**naga – Alpha-galactosidase, Danio rerio**

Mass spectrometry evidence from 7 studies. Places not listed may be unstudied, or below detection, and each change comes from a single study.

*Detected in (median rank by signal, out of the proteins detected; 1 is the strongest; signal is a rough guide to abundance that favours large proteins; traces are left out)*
- gastrointestinal tract; #56 of 1700 (1 study)
- larval trunk; #810 of 5700 (1 study)
- endothelial cells; #1300 of 2000 (1 study)
- embryo; #2400 of 3800 (1 study)
- liver; #3000 of 5200 (1 study)
- PAC2 cells; #4200 of 6400 (1 study)

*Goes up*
- day 14 (stationary phase) vs day 8 (exponential phase) [zebrafish PAC2 embryonic cell line cultured cells]: 1.8x (n=4)
- day 28 (late stationary phase) vs day 4 (early exponential phase) [zebrafish PAC2 embryonic cell line cultured cells]: 3.4x (n=3)
- day 18 (early stationary phase) vs day 7 (mid-exponential phase) [zebrafish PAC2 embryonic cell line cultured cells]: 2x (n=3)

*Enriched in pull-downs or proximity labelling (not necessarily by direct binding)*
- AHA-labeled (4 mM, 48 h) vs unlabeled control [BONCAT (DBCO-agarose click) pull-downs from whole zebrafish larvae]: 20x (n=3)